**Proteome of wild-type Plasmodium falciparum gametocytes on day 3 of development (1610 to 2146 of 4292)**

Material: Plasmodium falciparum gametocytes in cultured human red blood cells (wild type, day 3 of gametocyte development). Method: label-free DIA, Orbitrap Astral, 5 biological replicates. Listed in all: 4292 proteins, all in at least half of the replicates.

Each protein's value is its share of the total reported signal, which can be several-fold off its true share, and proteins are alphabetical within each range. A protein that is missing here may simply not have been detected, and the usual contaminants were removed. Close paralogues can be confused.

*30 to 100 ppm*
gene	protein_name
Adss	Adenylosuccinate synthetase
COQ4	Ubiquinone biosynthesis protein COQ4 homolog, mitochondrial
DPAP1	Dipeptidyl aminopeptidase 1
FVRT1	Divalent metal transporter 1
GAK	GTP:AMP phosphotransferase
MAL13P1.96	Structural maintenance of chromosomes protein 2
MAL8P1.31	Anamorsin homolog
PDX2	Pyridoxal 5'-phosphate synthase subunit PDX2
PES	Pescadillo homolog
PF08_0048	Probable ATP-dependent helicase PF08_0048
PF14_0045	Uncharacterized protein PF3D7_1404800
PF3D7_0102800	Seipin domain-containing protein, putative
PF3D7_0105600	Uncharacterized protein
PF3D7_0106000	BRCT domain-containing protein
PF3D7_0106700	Small ribosomal subunit assembling AARP2 protein
PF3D7_0106900	2-C-methyl-D-erythritol 4-phosphate cytidylyltransferase, putative
PF3D7_0107400	ATP synthase-associated protein, putative
PF3D7_0107800	Double-strand break repair protein MRE11
PF3D7_0108400.1	Mitochondrial carrier protein, putative
PF3D7_0109400	Tubulin-specific chaperone A
PF3D7_0109600	Cold-shock protein, putative
PF3D7_0110700	Chromatin assembly factor 1 protein WD40 domain, putative
PF3D7_0201800	Knob associated heat shock protein 40
PF3D7_0202200	EMP1-trafficking protein
PF3D7_0205100	Uncharacterized protein
PF3D7_0205400	PCI domain-containing protein, putative
PF3D7_0206700	Adenylosuccinate lyase
PF3D7_0207000	Merozoite surface protein 4
PF3D7_0212100	Transcription factor with AP2 domain(S)
PF3D7_0212900	Arginyl-tRNA--protein transferase
PF3D7_0214300	Uncharacterized protein
PF3D7_0214800	Uncharacterized protein
PF3D7_0215600	Uncharacterized protein
PF3D7_0216000	DEAD/DEAH box helicase, putative
PF3D7_0216600	MtN3-like protein
PF3D7_0218400	ATP-dependent RNA helicase DDX47, putative
PF3D7_0219900	Uncharacterized protein
PF3D7_0301600	Uncharacterized protein
PF3D7_0302700	CDGSH iron-sulfur domain-containing protein, putative
PF3D7_0303100	CLP1 P-loop domain-containing protein, putative
PF3D7_0304100	Inner membrane complex protein 1e, putative
PF3D7_0305200	GRIP and coiled-coil domain-containing protein
PF3D7_0305700	Ubiquitin-conjugating enzyme E2, putative
PF3D7_0306100	Uncharacterized protein
PF3D7_0307300	Microtubule-associated protein RP/EB family, putative
PF3D7_0307700	Uncharacterized protein
PF3D7_0308500	Activator of Hsp90 ATPase, putative
PF3D7_0310900	Uncharacterized protein
PF3D7_0311300	Phosphatidylinositol 3- and 4-kinase, putative
PF3D7_0312400	Glycogen synthase kinase 3
PF3D7_0315500	Large ribosomal subunit protein uL29m
PF3D7_0316300.2	inorganic diphosphatase
PF3D7_0316900	E3 ubiquitin-protein ligase, putative
PF3D7_0318700	Trophozoite stage antigen
PF3D7_0319200	CCR4 domain-containing protein 4, putative
PF3D7_0319400	Kinesin-8, putative
PF3D7_0321400	Protein kinase, putative
PF3D7_0321600	ATP-dependent RNA helicase DDX42, putative
PF3D7_0321700	Uncharacterized protein
PF3D7_0323100	Rab-GAP TBC domain-containing protein
PF3D7_0323500	Survival motor neuron-like protein
PF3D7_0323600	BSD domain-containing protein
PF3D7_0323800	Uncharacterized protein
PF3D7_0403400	C2H2-type domain-containing protein
PF3D7_0404300	RanBD1 domain-containing protein
PF3D7_0405100	Protein transport protein Sec24B, putative
PF3D7_0406700	Protein phosphatase 1 regulatory subunit 21 N-terminal domain-containing protein
PF3D7_0407500	Mitochondrial carrier protein, putative
PF3D7_0408900.2	tRNA N6-adenosine threonylcarbamoyltransferase
PF3D7_0412300	Phosphopantothenoylcysteine synthetase, putative
PF3D7_0413900	Ubiquitin carboxyl-terminal hydrolase
PF3D7_0415700	Uncharacterized protein
PF3D7_0417000	Uncharacterized protein
PF3D7_0417200	Bifunctional dihydrofolate reductase-thymidylate synthase
PF3D7_0419500	Uncharacterized protein
PF3D7_0424500	non-specific serine/threonine protein kinase
PF3D7_0502900	Mitochondrial import inner membrane translocase subunit
PF3D7_0503500	Protein kinase, putative
PF3D7_0504400	RNA helicase
PF3D7_0505100	Trafficking protein particle complex subunit 8, putative
PF3D7_0505600	BCNT-C domain-containing protein
PF3D7_0506000	Uncharacterized protein
PF3D7_0508800	
PF3D7_0508900	Uncharacterized protein
PF3D7_0509100	Structural maintenance of chromosomes protein 4
PF3D7_0510200	peptidylprolyl isomerase
PF3D7_0512500	Uncharacterized protein
PF3D7_0512700	orotate phosphoribosyltransferase
PF3D7_0513100	Apicomplexan specific coiled coil protein
PF3D7_0513700	Secreted ookinete protein, putative
PF3D7_0514100	DNA 3'-5' helicase
PF3D7_0514900	Uncharacterized protein
PF3D7_0516700	Ubiquitin carboxyl-terminal hydrolase 2, putative
PF3D7_0518600	WD repeat-containing protein 26, putative
PF3D7_0518700	mRNA-binding protein PUF1
PF3D7_0519500	CCR4 domain-containing protein 1, putative
PF3D7_0520100	Protein phosphatase PPM9, putative
PF3D7_0520300	U6 snRNA-associated Sm-like protein LSm2
PF3D7_0521300	Zinc finger protein, putative
PF3D7_0521400	SUN domain-containing protein
PF3D7_0522800	Pre-mRNA-splicing factor BUD31, putative
PF3D7_0526100	Uncharacterized protein
PF3D7_0526800	Uncharacterized protein
PF3D7_0528400	Palmitoyltransferase
PF3D7_0529300	Apicoplast TIC22 protein
PF3D7_0529800	Uncharacterized protein
PF3D7_0530600	XAP-5 DNA binding protein, putative
PF3D7_0603200	Mitochondrial chaperone BCS1, putative
PF3D7_0606000	Uncharacterized protein
PF3D7_0606100	Negative elongation factor E
PF3D7_0608600	Uncharacterized protein
PF3D7_0609700	Uncharacterized protein
PF3D7_0610800	transketolase
PF3D7_0611000	SNARE associated Golgi protein, putative
PF3D7_0613900	Myosin E, putative
PF3D7_0615100	Enoyl-acyl carrier reductase
PF3D7_0615300	GPI-anchored wall transfer protein 1, putative
PF3D7_0616000	pyridoxal kinase
PF3D7_0618100	Uncharacterized protein
PF3D7_0618600	Rhomboid-like protease
PF3D7_0619200	Uncharacterized protein
PF3D7_0619500	Acyl-CoA synthetase
PF3D7_0619700	F-box domain-containing protein
PF3D7_0620300	Uncharacterized protein
PF3D7_0620400	Merozoite surface protein 10
PF3D7_0620500	Cleavage stimulation factor 50 kDa subunit
PF3D7_0621100	Uncharacterized protein
PF3D7_0622800	leucine--tRNA ligase
PF3D7_0623600	Branchpoint-bridging protein
PF3D7_0624200	SURP motif domain-containing protein
PF3D7_0625300	DNA polymerase 1, putative
PF3D7_0625400	Uncharacterized protein
PF3D7_0625600	Poly(A) polymerase
PF3D7_0626600	Uncharacterized protein
PF3D7_0627300	RING-type E3 ubiquitin transferase
PF3D7_0630300	DNA-directed DNA polymerase
PF3D7_0630900	ATP-dependent RNA helicase
PF3D7_0702300	Sporozoite threonine and asparagine-rich protein
PF3D7_0702900	Centrin, putative
PF3D7_0703300	Uncharacterized protein
PF3D7_0704000	Uncharacterized protein
PF3D7_0705500	phosphoinositide 5-phosphatase
PF3D7_0707600	Mediator of RNA polymerase II transcription subunit 10, putative
PF3D7_0708500	Heat shock protein 86 family protein
PF3D7_0709300	Mediator of RNA polymerase II transcription subunit 14
PF3D7_0709600	Ribonucleases P/MRP protein subunit POP1, putative
PF3D7_0710800	Protein transport protein USE1, putative
PF3D7_0711200	Uncharacterized protein
PF3D7_0711400	Histone deacetylase complex subunit SAP18, putative
PF3D7_0713400	GPCR-like receptor SR25
PF3D7_0715200	Uncharacterized protein
PF3D7_0715600	GTP-binding translation elongation factor tu family protein, putative
PF3D7_0715900	Cation diffusion facilitator family protein, putative
PF3D7_0717700	serine--tRNA ligase
PF3D7_0718100	Exported serine/threonine protein kinase
PF3D7_0719000	Uncharacterized protein
PF3D7_0719800	Uncharacterized protein
PF3D7_0719900	Trs120/TRAPPC9 first Ig-like domain-containing protein
PF3D7_0722600	U3 small nucleolar RNA-associated protein 7, putative
PF3D7_0724600	Protein kinase, putative
PF3D7_0724700	Uncharacterized protein
PF3D7_0725200	Mago nashi protein homologue, putative
PF3D7_0725300	WD repeat-containing protein
PF3D7_0725400	Uncharacterized protein
PF3D7_0727000	Vacuolar protein sorting-associated protein 53, putative
PF3D7_0727900	3'-5' exonuclease domain-containing protein
PF3D7_0729400	Ribosome biogenesis protein BRX1, putative
PF3D7_0731800	Alpha/beta hydrolase, putative
PF3D7_0801900	Lysine-specific histone demethylase, putative
PF3D7_0802400	Uncharacterized protein
PF3D7_0803100	U3 small nucleolar RNA-associated protein 14, putative
PF3D7_0803400	DNA repair and recombination protein RAD54, putative
PF3D7_0804000	Splicing factor Cactin
PF3D7_0805100	Uncharacterized protein
PF3D7_0805700	non-specific serine/threonine protein kinase
PF3D7_0806300	Ferlin-like protein, putative
PF3D7_0809900	JmjC domain-containing protein, putative
PF3D7_0810700	Uncharacterized protein
PF3D7_0811000	Cullin-1, putative
PF3D7_0812600	Ubiquitin-conjugating enzyme E2, putative
PF3D7_0813200	Nuclear migration protein nudC
PF3D7_0815700	Ubiquitin
PF3D7_0816000	Ribosome assembly protein RRB1, putative
PF3D7_0816700	Trafficking protein particle complex subunit 2-like protein, putative
PF3D7_0818000	U4/U6.U5 small nuclear ribonucleoprotein, putative
PF3D7_0820900	Uncharacterized protein
PF3D7_0821200	Uncharacterized protein
PF3D7_0824200	Uncharacterized protein
PF3D7_0826500	RING-type E3 ubiquitin transferase
PF3D7_0827200	Uncharacterized protein
PF3D7_0828300	Uncharacterized protein
PF3D7_0828900	Uncharacterized protein
PF3D7_0829000	CCAAT-box DNA binding protein subunit B
PF3D7_0832200.1	Plasmodium RESA N-terminal domain-containing protein
PF3D7_0903000	Transmembrane protein
PF3D7_0904000	GTPase-activating protein, putative
PF3D7_0905800	TFIIS N-terminal domain-containing protein
PF3D7_0906600	Zinc finger protein, putative
PF3D7_0907000	Uncharacterized protein
PF3D7_0908200	Uncharacterized protein
PF3D7_0908800	Mitochondrial carrier protein, putative
PF3D7_0909900	Helicase SKI2W, putative
PF3D7_0910200	Uncharacterized protein
PF3D7_0910900	DNA primase large subunit
PF3D7_0911100	START domain-containing protein
PF3D7_0911200	Uncharacterized protein
PF3D7_0913300	NAD(+) kinase
PF3D7_0913600	Uncharacterized protein
PF3D7_0916000	Major facilitator superfamily domain-containing protein, putative
PF3D7_0916500	Ubiquitin fusion degradation protein 1
PF3D7_0917500	J domain-containing protein
PF3D7_0917800	Uncharacterized protein
PF3D7_0920900	U4/U6 snRNA-associated-splicing factor, putative
PF3D7_0921000.1	Ubiquitin-conjugating enzyme E2, putative
PF3D7_0921200	Uncharacterized protein
PF3D7_0921600	Tetratricopeptide repeat protein, putative
PF3D7_0922600	Glutamine synthetase, putative
PF3D7_0922700	Pre-mRNA-splicing factor 18
PF3D7_0922800	Uncharacterized protein
PF3D7_0922900	3-oxoacyl-[acyl-carrier-protein] reductase
PF3D7_0923200	NADPH--hemoprotein reductase
PF3D7_0923400	Uncharacterized protein
PF3D7_0924200	Heptatricopeptide repeat-containing protein, putative
PF3D7_0924300	Thiamine pyrophosphokinase
PF3D7_0925500	Thioredoxin-like protein 2
PF3D7_0925700	Histone deacetylase
PF3D7_0926200	Uncharacterized protein
PF3D7_0926500	Tetratricopeptide repeat protein, putative
PF3D7_0926700	Glutamine-dependent NAD(+) synthetase, putative
PF3D7_0928100	Enkurin domain-containing protein
PF3D7_0928600	Uncharacterized protein
PF3D7_0928700	Uncharacterized protein
PF3D7_0930800	Uncharacterized protein
PF3D7_0931000	Elongation factor Tu, putative
PF3D7_0931200	Selenoprotein
PF3D7_0931400	PUB domain-containing protein, putative
PF3D7_0932100	Protein MAM3, putative
PF3D7_0932800	Importin alpha re-exporter, putative
PF3D7_0933000	CSTF domain-containing protein, putative
PF3D7_0933200	Calcyclin-binding protein, putative
PF3D7_0933300	Uncharacterized protein
PF3D7_0934100	DNA 5'-3' helicase
PF3D7_0935600	Gametocytogenesis-implicated protein
PF3D7_0936100	Early transcribed membrane protein
PF3D7_1001700	Plasmodium RESA N-terminal domain-containing protein
PF3D7_1003400	Uncharacterized protein
PF3D7_1004200	WD repeat-containing protein, putative
PF3D7_1007200	Rho GTPase-activating protein, putative
PF3D7_1008100	Zinc finger protein, putative
PF3D7_1009200	Ribonuclease, putative
PF3D7_1009400	Zinc finger protein, putative
PF3D7_1009600	Protein phosphatase
PF3D7_1009900	Heptatricopeptide repeat-containing protein, putative
PF3D7_1014100	Merozoite surface protein MSA180
PF3D7_1015200.2	cysteine--tRNA ligase
PF3D7_1015800	Ribonucleoside-diphosphate reductase small chain, putative
PF3D7_1016400	non-specific serine/threonine protein kinase
PF3D7_1017000	DNA polymerase
PF3D7_1018300	Peptidase, putative
PF3D7_1018800	DUF155 domain-containing protein
PF3D7_1019400	60S ribosomal protein L30e, putative
PF3D7_1021800	
PF3D7_1025800	Uncharacterized protein
PF3D7_1027100	U3 small nucleolar ribonucleoprotein protein MPP10, putative
PF3D7_1027400	DNA-directed RNA polymerase II subunit RPB7, putative
PF3D7_1028500	Partial CSTF domain-containing protein, putative
PF3D7_1032600	DUF155 domain-containing protein
PF3D7_1034700	ADP-ribosylation factor-like protein 1
PF3D7_1034800	Uncharacterized protein
PF3D7_1035500	Merozoite surface protein 6
PF3D7_1037600	DNA 3'-5' helicase
PF3D7_1100800	Pfmc-2TM Maurer's cleft two transmembrane protein
PF3D7_1102800	Early transcribed membrane protein 11.2
PF3D7_1103700	Casein kinase II subunit beta
PF3D7_1105500	Centrin-4
PF3D7_1106700	DNA replication ATP-dependent helicase/nuclease DNA2, putative
PF3D7_1107100	Nucleic acid binding protein, putative
PF3D7_1110600	Mitochondrial ribosomal protein L11, putative
PF3D7_1111800	Peptidyl-prolyl cis-trans isomerase, putative
PF3D7_1113400	Ubiquitin domain-containing protein DSK2, putative
PF3D7_1114200	GTPase-activating protein, putative
PF3D7_1116600	dolichyl-diphosphooligosaccharide--protein glycotransferase
PF3D7_1118300	Insulinase, putative
PF3D7_1121000	Palmitoyltransferase
PF3D7_1122500	Uncharacterized protein
PF3D7_1122700	Uncharacterized protein
PF3D7_1125500	Small nuclear ribonucleoprotein Sm D1
PF3D7_1125800	Kelch domain-containing protein, putative
PF3D7_1125900	XTBD domain-containing protein, putative
PF3D7_1126400	Mediator of RNA polymerase II transcription subunit 21, putative
PF3D7_1128900	Uncharacterized protein
PF3D7_1131500	Uncharacterized protein
PF3D7_1132000	Ubiquitin-like protein, putative
PF3D7_1133100	Uncharacterized protein
PF3D7_1133900	Uncharacterized protein
PF3D7_1134200	Ribosomal RNA-processing protein 12-like conserved domain-containing protein
PF3D7_1136800	DnaJ protein, putative
PF3D7_1138000	Sox C-terminal domain-containing protein
PF3D7_1138700	Uncharacterized protein
PF3D7_1139200	VPS9 domain-containing protein, putative
PF3D7_1139300	AP2 domain transcription factor, putative
PF3D7_1141200	ATP synthase-associated protein, putative
PF3D7_1141600	Dolichol-phosphate mannosyltransferase subunit 1
PF3D7_1143300	DNA-directed RNA polymerases I and III subunit RPAC1, putative
PF3D7_1143800	Oocyst capsule protein Cap93, putative
PF3D7_1144500	SUMO-activating enzyme subunit 1
PF3D7_1146000	Ribosome assembly protein 4, putative
PF3D7_1147900	Peroxisome assembly protein 22, putative
PF3D7_1149100.2	Uncharacterized protein
PF3D7_1200600	Erythrocyte membrane protein 1, PfEMP1
PF3D7_1202600	Ribosome quality control complex subunit 2
PF3D7_1203400	Major facilitator superfamily domain-containing protein, putative
PF3D7_1205700	hydroxyacylglutathione hydrolase
PF3D7_1205800	High mobility group protein B3, putative
PF3D7_1206600	DNA-directed RNA polymerase subunit beta
PF3D7_1206700	Eukaryotic translation initiation factor 5, putative
PF3D7_1208600	Mitochondrial import inner membrane translocase subunit
PF3D7_1208800	Zinc finger protein, putative
PF3D7_1209400	Probable cytosolic iron-sulfur protein assembly protein CIAO1 homolog
PF3D7_1209600	hydroxymethylbilane synthase
PF3D7_1211700	DNA helicase
PF3D7_1213200	Mediator of RNA polymerase II transcription subunit 18, putative
PF3D7_1213900	Translation initiation factor eIF2B subunit epsilon
PF3D7_1214000	Uncharacterized protein
PF3D7_1214100	GPI ethanolamine phosphate transferase 3, putative
PF3D7_1216400	Uncharacterized protein
PF3D7_1216900	DNA-binding chaperone, putative
PF3D7_1217200	Multiple RNA-binding domain-containing protein 1, putative
PF3D7_1218000	Thrombospondin-related apical membrane protein
PF3D7_1218300	AP-2 complex subunit mu, putative
PF3D7_1220400	Debranching enzyme-associated ribonuclease, putative
PF3D7_1221900	Uncharacterized protein
PF3D7_1222100	Uncharacterized protein
PF3D7_1224400	WD repeat-containing protein, putative
PF3D7_1226300	Haloacid dehalogenase-like hydrolase, putative
PF3D7_1226700	U3 small nucleolar RNA-interacting protein 2, putative
PF3D7_1228400	Uncharacterized protein
PF3D7_1230700	Protein transport protein SEC13
PF3D7_1232600	Uncharacterized protein
PF3D7_1233000	Elongation factor G, mitochondrial
PF3D7_1233200.1	Uncharacterized protein
PF3D7_1233600	RING-type E3 ubiquitin transferase
PF3D7_1233900	Sentrin-specific protease 1
PF3D7_1234000	Thioredoxin domain-containing protein
PF3D7_1234300	DNA polymerase II subunit 2
PF3D7_1235400	TetQ family GTPase, putative
PF3D7_1237100	Uncharacterized protein
PF3D7_1240000	3-hydroxyisobutyryl-CoA hydrolase
PF3D7_1241500	Uncharacterized protein
PF3D7_1244200	General transcription factor IIH subunit 4
PF3D7_1244700	Uncharacterized protein
PF3D7_1245400	50S ribosomal protein L3, mitochondrial, putative
PF3D7_1245800	Epsin-like protein, putative
PF3D7_1245900	Ankyrin-repeat protein, putative
PF3D7_1246300	Clathrin adaptor domain-containing protein, putative
PF3D7_1246900	RAC-beta serine/threonine protein kinase
PF3D7_1247200	STEEP1 domain-containing protein
PF3D7_1247500	non-specific serine/threonine protein kinase
PF3D7_1248300	BAP29/BAP31 transmembrane domain-containing protein
PF3D7_1248600	GPI transamidase component PIG-S
PF3D7_1250200	CSC1-like protein, putative
PF3D7_1301600	Erythrocyte binding antigen-140
PF3D7_1302900	Uncharacterized protein
PF3D7_1303700	Tetratricopeptide repeat protein, putative
PF3D7_1304100	DNA ligase
PF3D7_1305000	MCL1 domain-containing protein, putative
PF3D7_1305300	Translational activator GCN1, putative
PF3D7_1306600	V-type proton ATPase subunit H
PF3D7_1307300	ATP-dependent RNA helicase
PF3D7_1307800	FHA domain-containing protein, putative
PF3D7_1308300	40S ribosomal protein S27
PF3D7_1308400	Uncharacterized protein
PF3D7_1309200	Protein phosphatase PPM6, putative
PF3D7_1310400	Uncharacterized protein
PF3D7_1312100	GYF domain-containing protein, putative
PF3D7_1314500	Transmembrane emp24 domain-containing protein, putative
PF3D7_1315000	Uncharacterized protein
PF3D7_1315200	Heptatricopeptide repeat-containing protein, putative
PF3D7_1315900	Exportin-T
PF3D7_1316100	Kinase
PF3D7_1316500	Pre-mRNA-processing factor 40, putative
PF3D7_1316800	Protein transport protein SEC20, putative
PF3D7_1316900	Enhancer of polycomb-like protein
PF3D7_1317100	DNA helicase
PF3D7_1317400	Zinc finger protein, putative
PF3D7_1319200	Uncharacterized protein
PF3D7_1321400	Palmitoyltransferase
PF3D7_1322000	Nucleoside-diphosphatase, putative
PF3D7_1322500	Palmitoyltransferase
PF3D7_1323300	N-alpha-acetyltransferase 40
PF3D7_1324400	PRELI domain-containing protein, putative
PF3D7_1324700	SNARE protein, putative
PF3D7_1324800	Dihydrofolate synthase/folylpolyglutamate synthase
PF3D7_1325600	Mitochondrial fission 1 protein
PF3D7_1326500	Uncharacterized protein
PF3D7_1326600	Uncharacterized protein
PF3D7_1326700	Uncharacterized protein
PF3D7_1327700	Regulator of nonsense transcripts 3B, putative
PF3D7_1328000	Inner centromere protein ARK-binding domain-containing protein
PF3D7_1328900	PUB domain-containing protein, putative
PF3D7_1329300	Chromatin assembly factor 1 subunit B, putative
PF3D7_1329500	Uncharacterized protein
PF3D7_1329600	Uncharacterized protein
PF3D7_1330200	Uncharacterized protein
PF3D7_1331100	DNA polymerase theta, putative
PF3D7_1332200	Uncharacterized protein
PF3D7_1332700	ATP-dependent RNA helicase DBP8, putative
PF3D7_1333200	Ubiquitin-activating enzyme
PF3D7_1333400	AMMECR1 domain-containing protein
PF3D7_1333600	U3 small nucleolar RNA-associated protein 4, putative
PF3D7_1333700	Histone H3-like centromeric protein CSE4
PF3D7_1334200	Chaperone binding protein, putative
PF3D7_1334500	MSP7-like protein
PF3D7_1335700	Conserved oligomeric Golgi complex subunit 3, putative
PF3D7_1336000	Uncharacterized protein
PF3D7_1336200	Uncharacterized protein
PF3D7_1336400	RanBPM and CLTH-like protein, putative
PF3D7_1336800	Nuclear migration protein nudC
PF3D7_1337200	1-deoxy-D-xylulose-5-phosphate synthase
PF3D7_1337400	Zinc finger protein, putative
PF3D7_1337500	Uncharacterized protein
PF3D7_1338500	Uncharacterized protein
PF3D7_1341300	60S ribosomal protein L18-2, putative
PF3D7_1344400	Uncharacterized protein
PF3D7_1345200	Rhomboid protease ROM6, putative
PF3D7_1345300	Uncharacterized protein
PF3D7_1345800	Uncharacterized protein
PF3D7_1346200	Nuclear import protein MOG1, putative
PF3D7_1346500	Uncharacterized protein
PF3D7_1346600	DUF6827 domain-containing protein
PF3D7_1347700	ethanolamine-phosphate cytidylyltransferase
PF3D7_1350900	AP2 domain transcription factor AP2-O4, putative
PF3D7_1351200	Uncharacterized protein
PF3D7_1351900	Uncharacterized protein
PF3D7_1352800	Vacuolar fusion protein MON1, putative
PF3D7_1353400	Ran-binding protein, putative
PF3D7_1354300	Putative rRNA methyltransferase
PF3D7_1355100	DNA replication licensing factor MCM6
PF3D7_1356600	Regulator of chromosome condensation, putative
PF3D7_1358400	Uncharacterized protein
PF3D7_1359300	Exosome complex exonuclease RRP44
PF3D7_1360700	E3 SUMO-protein ligase PIAS, putative
PF3D7_1361000	Protein arginine N-methyltransferase
PF3D7_1364000	Swt1-like HEPN domain-containing protein
PF3D7_1364200	Nucleoporin NUP205, putative
PF3D7_1365100	Ribosomal protein S17, putative
PF3D7_1365700	SNARE associated Golgi protein, putative
PF3D7_1366300	Uncharacterized protein
PF3D7_1368400	Ribosomal protein L1, putative
PF3D7_1369400	Uncharacterized protein
PF3D7_1369700	U2 small nuclear ribonucleoprotein A', putative
PF3D7_1402800	Uncharacterized protein
PF3D7_1403600	Selenoprotein
PF3D7_1404500	rRNA biogenesis protein RRP5, putative
PF3D7_1405200	Trafficking protein particle complex subunit
PF3D7_1406600	ATP-dependent Clp protease regulatory subunit ClpC
PF3D7_1408400	FANCJ-like helicase, putative
PF3D7_1410100	Alpha/beta hydrolase, putative
PF3D7_1411100.1	Uncharacterized protein
PF3D7_1412400	PIPK domain-containing protein
PF3D7_1412700	AAA family ATPase, putative
PF3D7_1414000	26S proteasome regulatory subunit RPN13, putative
PF3D7_1414100	Zinc finger protein, putative
PF3D7_1414600	mRNA guanylyltransferase
PF3D7_1414900	ATP-dependent protease, putative
PF3D7_1416500	Glutamate dehydrogenase
PF3D7_1417800	DNA replication licensing factor MCM2
PF3D7_1418900	ATP-dependent RNA helicase
PF3D7_1419100	ATP-dependent RNA helicase
PF3D7_1420400	glycine--tRNA ligase
PF3D7_1421000	DIX domain-containing protein, putative
PF3D7_1425200	Enoyl-CoA hydratase, putative
PF3D7_1425300	Uncharacterized protein
PF3D7_1426800	Uncharacterized protein
PF3D7_1427500	DNA mismatch repair protein MSH2, putative
PF3D7_1432800	HP12 protein homolog, putative
PF3D7_1432900	SF-assemblin, putative
PF3D7_1433300	Chromatin assembly factor 1 P55 subunit, putative
PF3D7_1435000	Cytochrome c oxidase assembly protein COX15, putative
PF3D7_1436000	Glucose-6-phosphate isomerase
PF3D7_1436800	ATP-dependent Clp protease proteolytic subunit
PF3D7_1437200	Ribonucleoside-diphosphate reductase
PF3D7_1439600	Cytochrome c oxidase subunit ApiCOX26, putative
PF3D7_1441300	Serine/threonine protein kinase, putative
PF3D7_1443100	Uncharacterized protein
PF3D7_1443700	Dephospho-CoA kinase, putative
PF3D7_1443800	Pre-mRNA-splicing factor CWC24, putative
PF3D7_1445000	Prolyl hydroxylase-like protein, putative
PF3D7_1445100	histidine--tRNA ligase
PF3D7_1445600	RNA-binding protein, putative
PF3D7_1447200	Transcription initiation factor IIF subunit alpha
PF3D7_1448000	U3 small nucleolar RNA-associated protein 12, putative
PF3D7_1448300	Uncharacterized protein
PF3D7_1450300	NADPH--cytochrome P450 reductase, putative
PF3D7_1450400	Zinc finger protein, putative
PF3D7_1451200	Uncharacterized protein
PF3D7_1453900	Uncharacterized protein
PF3D7_1454200	Uncharacterized protein
PF3D7_1457500	Vacuolar protein sorting-associated protein 4
PF3D7_1457700	Large ribosomal subunit nuclear export factor, putative
PF3D7_1458400	Aminodeoxychorismate lyase
PF3D7_1458900	Golgi apparatus membrane protein TVP23 homolog
PF3D7_1459300	OPA3-like protein, putative
PF3D7_1463300	DNA polymerase alpha subunit B
PF3D7_1464000	YL1 nuclear protein, putative
PF3D7_1464500	Uncharacterized protein
PF3D7_1465100	Conserved oligomeric Golgi complex subunit 6, putative
PF3D7_1466400	AP2 domain transcription factor AP2-EXP
PF3D7_1467100	DNA-3-methyladenine glycosylase II
PF3D7_1467500	DNA/RNA-binding protein KIN17, putative
PF3D7_1467900	Rab GTPase activator, putative
PF3D7_1469200	Shewanella-like protein phosphatase 1, putative
PF3D7_1470200	Uncharacterized protein
PF3D7_1470600	RAP protein, putative
PF3D7_1471000	RNA 3'-terminal phosphate cyclase-like protein, putative
PF3D7_1472000	Pre-mRNA-splicing factor ISY1, putative
PF3D7_1472300	Intimal thickness related receptor IRP domain-containing protein
PF3D7_1472600	Protein disulfide-isomerase
PF3D7_1472800	HSP20-like chaperone, putative
PF3D7_1477400	Uncharacterized protein
PF3D7_1479200	Plasmodium RESA N-terminal domain-containing protein
PF41	Merozoite surface protein P41
PFD0685c	Structural maintenance of chromosomes protein 3 homolog
PFD0725c	ATPase ASNA1 homolog
PFD0985w	AP2/ERF domain-containing protein PFD0985w
PFE0100w	RING finger protein PFE0100w
PFF0285c	Probable DNA repair protein RAD50
PFS38	Merozoite surface protein P38
PKG	cGMP-dependent protein kinase
PMRT1	Plasma membrane resident transporter 1
proRS	Proline--tRNA ligase
PSH2	ATP-dependent RNA helicase
RH2a	Reticulocyte-binding protein homolog 2a
TRAPPC5	Trafficking protein particle complex subunit 5
TRX1	Thioredoxin 1
tufA	Elongation factor Tu, apicoplast
ZIPCO	Putative metal ion transporter ZIPCO